Cytochrome c oxidase subunit 7C, mitochondrial (Cox7c) in Mus musculus [P17665] (entries 1 to 161 of 322)

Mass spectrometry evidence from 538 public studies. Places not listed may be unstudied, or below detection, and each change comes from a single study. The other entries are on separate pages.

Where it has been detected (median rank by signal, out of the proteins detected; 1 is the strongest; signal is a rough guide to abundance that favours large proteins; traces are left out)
somatosensory cortex; #2 of 250 (1 study)
hypothalamus; #120 of 6300 (6 studies, 3 to 580)
cecal submucosal edema; #95 of 2100 (1 study)
cerebellum; #200 of 5700 (8 studies, middle half 130 to 900)
right ventricle; #190 of 4800 (4 studies, 110 to 1000)
kidney tubules; #230 of 6100 (2 studies, 160 to 300)
astrocytes; #240 of 6200 (1 study)
muscle-tendon junction; #180 of 3400 (1 study)
gonadal adipose tissue; #260 of 6400 (1 study)
subcutaneous white adipose tissue; #260 of 6100 (3 studies, 240 to 1200)
gonadal white adipocytes; #310 of 7600 (1 study)
large intestine; #310 of 7300 (1 study)
Purkinje cells; #190 of 2600 (1 study)
pancreatic cancer cells; #340 of 7100 (1 study)
intestinal epithelial cells; #340 of 7300 (1 study)
brown adipose tissue; #270 of 4300 (11 studies, middle half 160 to 320)
GT1-7 cells; #280 of 3700 (1 study)
microglia; #370 of 6000 (7 studies, 98 to 3000)
glomerulus; #380 of 6200 (4 studies, 260 to 520)
cardiac outflow tract; #390 of 6200 (1 study)
heart; #290 of 3400 (33 studies, middle half 190 to 450)
cortical neurons; #400 of 6500 (4 studies, 270 to 5700)
quadriceps muscle; #280 of 3100 (3 studies, 160 to 890)
hematopoietic progenitor cells; #420 of 6600 (1 study)
hippocampal CA pyramidal cell layer; #330 of 3800 (1 study)
small intestine; #430 of 6000 (2 studies, 87 to 760)
intestine; #460 of 6000 (4 studies, 280 to 1700)
pancreas; #500 of 7000 (3 studies, 45 to 2100)
left ventricle; #430 of 4700 (6 studies, 110 to 1000)
gastrocnemius muscle; #360 of 3000 (4 studies, 170 to 600)
MIN6 cells; #600 of 8300 (1 study)
dentate gyrus granule cell layer; #410 of 3700 (1 study)
prostate; #370 of 3100 (2 studies, 360 to 390)
left atrium; #500 of 5300 (2 studies, 150 to 850)
right atrium; #520 of 5500 (2 studies, 140 to 900)
skeletal muscle; #400 of 3200 (16 studies, middle half 260 to 570)
spinal cord; #420 of 3500 (3 studies, 350 to 570)
liver-recruited macrophages; #490 of 4600 (1 study)
extensor digitorum longus muscle; #420 of 3400 (2 studies, 320 to 520)
soleus muscle; #430 of 3500 (8 studies, middle half 220 to 690)
Hoxb8 progenitor cells; #540 of 4800 (1 study)
colon epithelium (Mus musculus with Citrobacter rodentium); #640 of 6300 (1 study)
pelvis; #640 of 6100 (1 study)
embryonic cerebral cortex; #650 of 6200 (2 studies, 410 to 900)
spinal cord stem cell cultures; #740 of 7700 (1 study)
cardiomyocytes; #380 of 1800 (3 studies, 320 to 410)
circle of Willis; #570 of 4000 (1 study)
skin; #680 of 5500 (2 studies, 610 to 750)
epididymal white adipose tissue; #760 of 6700 (2 studies, 260 to 1300)
triceps brachii muscle; #420 of 2000 (1 study)
forearm bone; #760 of 6400 (1 study)
stomach; #850 of 7700 (3 studies, 260 to 880)
motor cortex; #450 of 2100 (1 study)
calvaria; #680 of 4600 (1 study)
preMegE bone marrow progenitors; #660 of 4200 (1 study)
pancreatic islets; #770 of 5700 (4 studies, 280 to 1900)
gastric epithelial cells; #670 of 4400 (1 study)
kidney; #760 of 5500 (22 studies, middle half 400 to 1200)
tibialis anterior muscle; #460 of 2000 (3 studies, 290 to 570)
blood basophils; #650 of 3700 (1 study)
γδT17 cells; #830 of 6100 (1 study)
calvarial osteoblasts; #790 of 4800 (1 study)
heart infarct border zone; #610 of 2900 (1 study)
femur; #900 of 6200 (1 study)
brain; #850 of 5500 (32 studies, middle half 520 to 1600)
liver; #840 of 5100 (67 studies, middle half 510 to 1500)
striatum; #890 of 5700 (7 studies, 430 to 2500)
immortalized bone marrow-derived macrophages; #700 of 3500 (3 studies, 640 to 1800)
ileum; #410 of 1100 (1 study)
Hoxb8-derived neutrophils; #770 of 3900 (1 study)
muscle; #740 of 3500 (2 studies, 460 to 1000)
aorta; #780 of 3600 (3 studies, 280 to 1700)
hippocampus; #840 of 4100 (30 studies, middle half 380 to 1100)
cerebral cortex; #990 of 5600 (12 studies, middle half 570 to 1400)
testis; #790 of 3600 (5 studies, 300 to 1700)
jejunum; #980 of 5400 (3 studies, 740 to 2700)
colon; #860 of 3900 (9 studies, middle half 680 to 1100)
ventral tegmental area; #800 of 3200 (1 study)
C2C12 myotubes; #1100 of 5400 (2 studies, 490 to 1600)
ovary; #1200 of 6900 (2 studies, 520 to 1900)
pluripotent stem cells; #1200 of 7000 (1 study)
colon epithelial cells; #1000 of 4700 (5 studies, 220 to 2800)
subcutaneous adipose tissue; #1200 of 6200 (2 studies, 1100 to 1200)
skeletal muscle fibers; #650 of 1800 (1 study)
ileum (Mus musculus with Schistosoma mansoni); #520 of 1100 (1 study)
spleen; #1400 of 7500 (9 studies, middle half 660 to 2000)
oocytes; #1000 of 3900 (2 studies, 320 to 1700)
Neuro-2a cells; #970 of 3500 (3 studies, 200 to 2100)
cortex; #840 of 2500 (3 studies, 260 to 1700)
primary hepatocytes; #1200 of 4900 (2 studies, 240 to 2100)
heart left ventricle; #1100 of 4200 (5 studies, 650 to 1700)
mixed forebrain culture; #990 of 3300 (1 study)
neuroblastoma tumor; #1600 of 8200 (2 studies, 1300 to 1800)
cortical cultures (Mus musculus with Human alphaherpesvirus 1); #1100 of 4100 (1 study)
lung; #1400 of 6300 (11 studies, middle half 730 to 1800)
primary neurons; #1700 of 9200 (1 study)
macrophages; #1300 of 5500 (2 studies, 890 to 1700)
naive CD4+ T cells; #980 of 3100 (1 study)
RAW264.7 cells; #1100 of 3600 (2 studies, 890 to 1200)
saliva; #930 of 2700 (1 study)
lung neutrophils; #1100 of 3800 (1 study)
round spermatids; #1400 of 6100 (2 studies, 320 to 2500)
intestinal organoids; #1300 of 5300 (2 studies, 640 to 2000)
diaphragm; #1400 of 6100 (1 study)
bone marrow; #1400 of 6200 (3 studies, 600 to 5500)
blood progenitor cells; #1700 of 8300 (1 study)
liver sinusoidal endothelial cells; #1500 of 6500 (1 study)
retina; #1200 of 4500 (6 studies, 380 to 3800)
small intestine epithelium; #1200 of 4200 (2 studies, 220 to 2300)
RAW264.7 cells (Mus musculus with Streptococcus suis); #1000 of 2800 (1 study)
sperm; #1300 of 4200 (3 studies, 110 to 1600)
Hoxb8-FL cells; #1000 of 2600 (1 study)
brainstem; #1200 of 3300 (1 study)
cortico-hippocampal neurons; #1300 of 3800 (1 study)
brain endothelial cells; #1200 of 3700 (2 studies, 800 to 1700)
hepatocytes; #1500 of 5300 (4 studies, 320 to 3700)
small cell lung cancer cells; #1600 of 5700 (1 study)
mast cells; #1700 of 6600 (1 study)
visceral adipose tissue; #1700 of 6300 (2 studies, 1100 to 2300)
tendon; #1200 of 3000 (2 studies, 800 to 1500)
Y1 cells; #1300 of 3400 (1 study)
frontal cortex; #1400 of 4200 (3 studies, 420 to 2400)
lens; #1200 of 3200 (1 study)
AML cells; #1700 of 5600 (1 study)
embryonic stem cells; #1600 of 5000 (13 studies, middle half 770 to 2000)
cultured hippocampal neurons; #1500 of 4400 (1 study)
kidney cortex; #960 of 1800 (1 study)
back skin; #1400 of 3600 (1 study)
bone marrow-derived macrophages; #1800 of 6300 (5 studies, 520 to 3600)
CD8+ T cells; #1900 of 6700 (8 studies, middle half 1200 to 2100)
flexor digitorum brevis muscle; #940 of 1700 (1 study)
intestinal crypts; #1400 of 3800 (2 studies, 120 to 2800)
cortical projection neurons; #920 of 1400 (1 study)
thalamus; #2300 of 8800 (1 study)
urine; #1100 of 2000 (1 study)
prefrontal cortex; #1900 of 5600 (4 studies, 1000 to 3200)
T cells; #1900 of 5700 (2 studies, 1700 to 2200)
CD4+ T cells; #2100 of 6300 (6 studies, 910 to 3000)
synovial fluid cells; #1500 of 3100 (1 study)
kidney medullary cells; #1700 of 4200 (1 study)
ear dermis; #1200 of 2000 (1 study)
cecum; #1800 of 4200 (1 study)
immortalized macrophages; #1600 of 3400 (2 studies, 960 to 2200)
full-grown oocytes; #1600 of 3400 (1 study)
fibroblasts; #2400 of 7900 (1 study)
back skin dermis; #1200 of 1900 (1 study)
mIMCD-3 cells; #2000 of 5100 (2 studies, 910 to 3000)
bone marrow neutrophils; #1600 of 3400 (1 study)
hippocampal neurons; #2600 of 8000 (1 study)
Hepa 1-6 cells; #2600 of 7800 (1 study)
AML12 cells; #2300 of 5800 (2 studies, 1700 to 2900)
activated splenocytes; #2100 of 5000 (1 study)
lung adenocarcinoma cells; #2200 of 5500 (1 study)
somites; #2600 of 7500 (1 study)
primary myoblasts; #2000 of 4100 (1 study)
bone marrow inflammatory monocytes; #2500 of 6700 (1 study)
kidney (Mus musculus with Mouse kidney parvovirus); #1400 of 2100 (1 study)
Pfa1 embryonic fibroblasts; #1700 of 2800 (1 study)
Ba/F3 cells; #2400 of 5700 (1 study)
anterior presomitic mesoderm; #2800 of 7500 (1 study)
embryo; #2400 of 5400 (2 studies)